Title: H4c1 Histone H4, Mus musculus (entries 1 to 233 of 701)

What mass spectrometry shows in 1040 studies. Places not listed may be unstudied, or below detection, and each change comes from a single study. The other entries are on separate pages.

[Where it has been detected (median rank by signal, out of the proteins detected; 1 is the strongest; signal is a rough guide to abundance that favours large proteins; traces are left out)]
- glomeruli: no. 1 of 9700 (1 study)
- thymus: no. 1 of 7800 (3 studies, 1 to 590)
- cultured microglia: no. 1 of 7000 (1 study)
- spermatocytes: no. 1 of 7000 (1 study)
- peritoneal macrophages: no. 1 of 6800 (1 study)
- bone marrow inflammatory monocytes: no. 1 of 6700 (1 study)
- hematopoietic progenitor cells: no. 1 of 6600 (1 study)
- splenic red pulp macrophages: no. 1 of 6400 (1 study)
- cardiac outflow tract: no. 1 of 6200 (1 study)
- γδT17 cells: no. 1 of 6100 (1 study)
- spleen B cells: no. 1 of 5900 (2 studies)
- muscle stem cells: no. 1 of 5900 (2 studies)
- Neuro-2a cells: no. 1 of 5200 (4 studies, 1 to 2)
- MEF cells: no. 1 of 5100 (1 study)
- pancreatic cancer organoids: no. 1 of 5100 (1 study)
- C2C12 cells: no. 1 of 4900 (3 studies, 1 to 32)
- peritoneal exudate cells: no. 1 of 4700 (1 study)
- liver-recruited macrophages: no. 1 of 4600 (1 study)
- preMegE bone marrow progenitors: no. 1 of 4200 (1 study)
- bone marrow pro/pre-B cells: no. 1 of 4200 (1 study)
- cortical cultures (Mus musculus with Human alphaherpesvirus 1): no. 1 of 4100 (1 study)
- alveolar macrophages: no. 1 of 4000 (1 study)
- glomerular endothelial cells: no. 1 of 4000 (1 study)
- lineage-negative bone marrow cells: no. 1 of 4000 (1 study)
- tail tendon: no. 1 of 2300 (1 study)
- cerebral microvessels: no. 1 of 2300 (1 study)
- Hoxb8-derived macrophages: no. 2 of 5100 (2 studies, 1 to 2)
- naive CD8+ T cells: no. 2 of 4700 (2 studies, 1 to 2)
- intestinal epithelial cells: no. 2 of 7300 (1 study)
- EpH4 cells: no. 1 of 1800 (1 study)
- intestinal crypts: no. 2 of 3800 (2 studies, 1 to 2)
- cytotoxic T cells: no. 2 of 6600 (5 studies, 2 to 18)
- CD8+ T cells: no. 2 of 6500 (15 studies, middle half 1 to 10)
- LSK hematopoietic stem and progenitor cells: no. 1 of 1500 (1 study)
- J774A.1 cells: no. 2 of 3200 (2 studies, 1 to 2)
- lung adenocarcinoma cells: no. 2 of 5500 (1 study)
- pancreatic epithelial cells: no. 2 of 5400 (1 study)
- pre-B cells: no. 2 of 3000 (2 studies, 1 to 2)
- T cells: no. 2 of 5100 (4 studies, 1 to 6)
- Hoxb8 progenitor cells: no. 2 of 4800 (1 study)
- hippocampal neurons: no. 2 of 7300 (2 studies, 1 to 4)
- forebrain excitatory neurons: no. 2 of 4700 (1 study)
- jejunum: no. 2 of 4500 (4 studies, 1 to 370)
- ileum (Mus musculus with Schistosoma mansoni): no. 1 of 1100 (1 study)
- bone marrow monocytes: no. 2 of 4100 (1 study)
- neural retina: no. 2 of 6200 (2 studies, 2 to 3)
- hepatoma cells: no. 3 of 8600 (1 study)
- inhibitory forebrain neurons: no. 2 of 3800 (1 study)
- fetal liver HSPCs: no. 2 of 3800 (1 study)
- orthotopic ovarian tumor: no. 1 of 930 (1 study)
- spinal cord macrophages: no. 3 of 8400 (1 study)
- MIN6 cells: no. 2 of 5600 (2 studies, 1 to 4)
- large intestine: no. 3 of 7300 (1 study)
- primary myoblasts: no. 2 of 5000 (2 studies, 1 to 4)
- primary neurons: no. 2 of 5000 (2 studies, 1 to 4)
- bone marrow stromal cells: no. 1 of 800 (1 study)
- pluripotent stem cells: no. 3 of 7000 (1 study)
- prostate: no. 2 of 3100 (2 studies)
- liver sinusoidal endothelial cells: no. 3 of 6500 (1 study)
- B cells: no. 3 of 6000 (3 studies, 1 to 960)
- blood myeloid cells: no. 3 of 6000 (1 study)
- head: no. 3 of 5800 (1 study)
- small cell lung cancer cells: no. 3 of 5700 (1 study)
- preosteoclasts: no. 3 of 5600 (1 study)
- BMA3.1A7 cells: no. 3 of 5500 (1 study)
- cancer-associated fibroblasts: no. 3 of 5500 (1 study)
- RAW264.7 cells: no. 2 of 3800 (6 studies, 1 to 70)
- fibroblasts: no. 3 of 4800 (1 study)
- intestinal organoids: no. 3 of 4600 (3 studies, 1 to 37)
- natural killer cells: no. 3 of 4600 (2 studies, 1 to 5)
- preCFU-E bone marrow progenitors: no. 3 of 4400 (1 study)
- Hepa 1-6 cells: no. 4 of 7800 (1 study)
- T-cell blasts: no. 3 of 4100 (1 study)
- mesangial cells: no. 3 of 3500 (1 study)
- round spermatids: no. 4 of 6100 (2 studies, 3 to 5)
- CD4+ T cells: no. 4 of 6100 (9 studies, middle half 2 to 9)
- CGR8 cells: no. 4 of 6000 (1 study)
- microglia: no. 4 of 5600 (10 studies, middle half 2 to 17)
- small intestine: no. 4 of 5200 (3 studies, 2 to 33)
- embryonic stem cells: no. 4 of 4900 (26 studies, middle half 2 to 7)
- stomach: no. 5 of 7700 (3 studies, 1 to 5)
- bone marrow myeloid cells: no. 1 of 300 (1 study)
- Hoxb8-FL cells: no. 3 of 2600 (1 study)
- calvaria: no. 4 of 4600 (1 study)
- pancreatic cancer cells: no. 5 of 7100 (1 study)
- macrophages: no. 4 of 5500 (2 studies, 3 to 6)
- glomerulus: no. 4 of 4200 (5 studies, 1 to 5)
- AML12 cells: no. 4 of 4100 (3 studies, 1 to 4)
- intestinal crypt (Paneth cell-enriched): no. 2 of 1000 (1 study)
- leukemia stem cells: no. 5 of 6100 (2 studies, 4 to 6)
- CT26 cells: no. 3 of 2100 (1 study)
- LM3 cells: no. 5 of 5800 (1 study)
- cecal submucosal edema: no. 3 of 2100 (1 study)
- lung endothelial cells: no. 2 of 900 (1 study)
- osteoclasts: no. 4 of 3400 (1 study)
- cerebellum: no. 4 of 3400 (11 studies, middle half 2 to 20)
- spleen: no. 6 of 6300 (12 studies, middle half 4 to 24)
- monocytic MDSCs: no. 3 of 1900 (1 study)
- spermatogonia: no. 6 of 5900 (2 studies, 3 to 8)
- splenic marginal zone B cells: no. 5 of 4900 (1 study)
- spinal cord stem cell cultures: no. 5 of 4900 (1 study)
- marginal zone B cells: no. 5 of 4900 (1 study)
- cortical neurons: no. 5 of 4900 (9 studies, middle half 2 to 12)
- paw skin: no. 6 of 6900 (2 studies, 3 to 9)
- colon (Mus musculus with Citrobacter rodentium): no. 5 of 4700 (1 study)
- splenic CD4+ T cells: no. 3 of 1700 (1 study)
- cortical thymic epithelial cells: no. 4 of 2900 (1 study)
- adipose tissue: no. 6 of 6500 (1 study)
- MutuDC cells: no. 6 of 6400 (1 study)
- forearm bone: no. 6 of 6400 (1 study)
- pelvis: no. 6 of 6100 (1 study)
- kidney tubules: no. 6 of 6100 (2 studies, 4 to 8)
- gastruloids: no. 6 of 5000 (1 study)
- retinal progenitor cells: no. 6 of 4700 (1 study)
- cortical cultures: no. 4 of 2700 (2 studies, 2 to 7)
- Paneth cells: no. 6 of 4600 (1 study)
- dorsal root ganglion macrophages: no. 4 of 1900 (1 study)
- naive CD4+ T cells: no. 6 of 3500 (4 studies, 2 to 270)
- intestinal villus: no. 3 of 1000 (1 study)
- Pfa1 cells: no. 6 of 4100 (1 study)
- pancreatic islets: no. 7 of 5500 (7 studies, 2 to 160)
- J774A.1 cells (Mus musculus with Mycobacterium smegmatis): no. 2 of 430 (1 study)
- ovary: no. 8 of 6900 (2 studies, 5 to 11)
- bone marrow: no. 5 of 2600 (5 studies, 1 to 89)
- induced regulatory T cells: no. 6 of 3800 (1 study)
- mIMCD-3 cells: no. 7 of 5100 (2 studies, 4 to 10)
- colon crypt stem cells: no. 4 of 1600 (1 study)
- peritoneal mast cells: no. 7 of 4700 (1 study)
- hematopoietic stem cells: no. 4 of 1500 (3 studies, 1 to 19)
- lung neutrophils: no. 6 of 4000 (2 studies, 3 to 10)
- heart endothelial cells: no. 3 of 820 (1 study)
- immortalized bone marrow-derived macrophages: no. 7 of 4400 (5 studies, 1 to 95)
- skeletal muscle endothelial cells: no. 3 of 810 (1 study)
- AML cells: no. 8 of 5600 (1 study)
- NIH-3T3 cells: no. 7 of 4100 (10 studies, middle half 4 to 12)
- bone marrow neutrophils: no. 7 of 4000 (3 studies, 1 to 8)
- Hoxb8-derived neutrophils: no. 7 of 3900 (1 study)
- Pfa1 embryonic fibroblasts: no. 5 of 1900 (1 study)
- dentate gyrus granule cell layer: no. 7 of 3700 (1 study)
- embryonic fibroblasts: no. 8 of 4700 (25 studies, middle half 2 to 44)
- activated CD4+ T cells: no. 8 of 4600 (2 studies, 5 to 11)
- Y1 cells: no. 7 of 3400 (1 study)
- blood progenitor cells: no. 11 of 8300 (1 study)
- colon absorptive progenitor cells: no. 5 of 1600 (1 study)
- astrocytes: no. 10 of 6800 (2 studies, 6 to 15)
- 3T3-L1 adipocytes: no. 7 of 3000 (1 study)
- bone marrow-derived dendritic cells: no. 7 of 2900 (2 studies, 3 to 11)
- mast cells: no. 11 of 6600 (1 study)
- activated B cells: no. 12 of 7800 (2 studies, 1 to 23)
- testis: no. 10 of 5200 (9 studies, middle half 5 to 17)
- neuroblastoma tumor: no. 13 of 8200 (2 studies, 2 to 24)
- reprogrammed hepatocytes: no. 9 of 3800 (1 study)
- retina: no. 9 of 3800 (14 studies, middle half 2 to 18)
- kidney glomerulus: no. 14 of 8800 (1 study)
- colon enterocytes: no. 6 of 1500 (1 study)
- CLU177 cells: no. 10 of 4100 (1 study)
- skin: no. 8 of 2600 (4 studies, 1 to 19)
- Ba/F3 cells: no. 11 of 4900 (3 studies, 2 to 19)
- dorsal root ganglion: no. 14 of 7900 (3 studies, 1 to 1700)
- myeloid-derived suppressor cells: no. 3 of 340 (1 study)
- IMG microglial cells: no. 14 of 7700 (2 studies, 12 to 17)
- colon: no. 10 of 3300 (12 studies, middle half 8 to 23)
- tenocytes: no. 13 of 6200 (1 study)
- activated T cells: no. 8 of 2300 (1 study)
- activated splenocytes: no. 12 of 5000 (1 study)
- femur: no. 10 of 3700 (2 studies, 6 to 15)
- oocytes and preimplantation embryos: no. 9 of 2600 (1 study)
- Th17 cells: no. 12 of 4600 (2 studies, 1 to 23)
- colon secretory progenitor cells: no. 6 of 1100 (1 study)
- gastric epithelial cells: no. 12 of 4400 (1 study)
- cecum: no. 12 of 4200 (1 study)
- blastocyst: no. 12 of 4200 (5 studies, 3 to 200)
- calvarial osteoblasts: no. 13 of 4800 (1 study)
- lymph node T cells: no. 16 of 7000 (1 study)
- distal colon: no. 15 of 6000 (1 study)
- proximal colon: no. 15 of 5900 (1 study)
- subcutaneous white adipose tissue: no. 16 of 6100 (3 studies, 12 to 23)
- colonic mucus: no. 8 of 1500 (1 study)
- BV-2 cells: no. 16 of 6000 (5 studies, 1 to 220)
- Paneth cells (Mus musculus with Salmonella enterica): no. 14 of 4600 (1 study)
- mixed forebrain culture: no. 12 of 3300 (1 study)
- colon tuft cells: no. 6 of 830 (1 study)
- bone marrow-derived macrophages: no. 13 of 3600 (13 studies, middle half 4 to 34)
- trachea: no. 8 of 1300 (1 study)
- gonadal adipose tissue: no. 18 of 6400 (1 study)
- intestinal smooth muscle: no. 7 of 960 (1 study)
- ileum: no. 9 of 1600 (3 studies, 1 to 15)
- thoracic aorta: no. 15 of 4400 (2 studies, 6 to 24)
- alveolar type 2 cells: no. 14 of 3700 (1 study)
- back skin dermis: no. 10 of 1900 (1 study)
- suprachiasmatic nucleus: no. 9 of 1500 (1 study)
- brain endothelial cells: no. 13 of 3100 (7 studies, 1 to 62)
- sciatic nerve: no. 18 of 5500 (6 studies, 6 to 850)
- intestinal dendritic cells: no. 6 of 580 (1 study)
- gonadal white adipocytes: no. 22 of 7600 (1 study)
- kidney: no. 18 of 5100 (25 studies, middle half 9 to 330)
- humerus: no. 4 of 240 (1 study)
- colon epithelial cells: no. 18 of 4700 (5 studies, 2 to 110)
- aortic arch: no. 11 of 1700 (3 studies, 11 to 560)
- neural progenitor cells: no. 13 of 2400 (3 studies, 1 to 190)
- TtT/GF cells: no. 12 of 2000 (1 study)
- cortical neurons (Mus musculus with West Nile virus): no. 19 of 4800 (1 study)
- lung tumor: no. 20 of 5000 (2 studies, 18 to 21)
- blood basophils: no. 17 of 3700 (1 study)
- bone marrow-derived macrophages (Mus musculus with Mycobacterium avium): no. 13 of 2100 (1 study)
- superior mesenteric artery: no. 14 of 2400 (1 study)
- circle of Willis: no. 18 of 4000 (1 study)
- hippocampal CA pyramidal cell layer: no. 18 of 3800 (1 study)
- spleen T cells: no. 17 of 3300 (1 study)
- lymph node fibroblastic reticular cells: no. 16 of 2800 (1 study)
- colon epithelium (Mus musculus with Citrobacter rodentium): no. 25 of 6300 (1 study)
- ear dermis: no. 14 of 2000 (1 study)
- bone marrow-derived dendritic cells (Mus musculus with Murine coronavirus): no. 17 of 2600 (1 study)
- pulmonary artery smooth muscle cells: no. 16 of 2200 (1 study)
- abscess interface (Mus musculus with Staphylococcus aureus): no. 16 of 2200 (1 study)
- cortical GFP-negative cells: no. 22 of 3900 (2 studies, 4 to 39)
- cortical projection neurons: no. 13 of 1400 (1 study)
- back skin: no. 21 of 3600 (1 study)
- hippocampal graft (Homo sapiens with Mus musculus): no. 32 of 7600 (1 study)
- aortic root: no. 19 of 2400 (1 study)
- neural stem cells: no. 24 of 3600 (4 studies, 9 to 390)
- lung tumor-derived cells: no. 17 of 1800 (1 study)
- intestinal juice: no. 8 of 360 (1 study)
- lung: no. 30 of 5000 (21 studies, middle half 5 to 100)
- dendritic cells: no. 10 of 560 (1 study)
- saliva: no. 23 of 2700 (1 study)
- LLC cells: no. 33 of 5500 (1 study)
- hippocampal slice culture: no. 19 of 1800 (1 study)
- cornea: no. 14 of 1000 (2 studies, 12 to 17)
- PMJ2-R cells: no. 9 of 370 (1 study)
- Th2 cells: no. 41 of 7200 (2 studies, 9 to 73)
- forepaw: no. 29 of 3500 (1 study)
- Purkinje cells: no. 27 of 2600 (1 study)